## CLEC17A (C-type lectin domain family 17, member A), Homo sapiens

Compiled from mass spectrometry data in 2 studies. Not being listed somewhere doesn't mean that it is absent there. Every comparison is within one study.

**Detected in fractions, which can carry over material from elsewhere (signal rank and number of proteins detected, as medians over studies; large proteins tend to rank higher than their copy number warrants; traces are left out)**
• EBV B lymphoblastoid cells, cell surface	#740 of 2700 (1 study)

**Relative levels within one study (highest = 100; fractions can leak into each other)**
• EBV B lymphoblastoid cells cell surface 100

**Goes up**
• EBV infection (2 days) vs uninfected [primary B cells isolated from human peripheral blood and cultured]: 2.6× (n=3)
• EBV infection (4 days) vs uninfected [primary B cells isolated from human peripheral blood and cultured]: 1.4× (n=3)

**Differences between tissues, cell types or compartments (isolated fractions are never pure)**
• RS4;11 B-ALL cells vs EBV B lymphoblastoid cells [Homo sapiens cell surface]: quantified only in EBV B cells (n=3)